**rpsa – Small ribosomal subunit protein uS2 in Salmo salar**

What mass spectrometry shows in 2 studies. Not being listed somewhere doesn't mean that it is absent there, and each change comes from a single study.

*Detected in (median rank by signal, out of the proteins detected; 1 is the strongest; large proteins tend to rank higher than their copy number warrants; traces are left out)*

- pituitary gland	no. 130 of 9400 (1 study)
- telencephalon	no. 560 of 9700 (1 study)
- cerebellum	no. 610 of 9300 (1 study)
- skin mucus	no. 200 of 860 (1 study)
- medulla oblongata	no. 730 of 9100 (1 study)
- optic tectum	no. 820 of 9400 (1 study)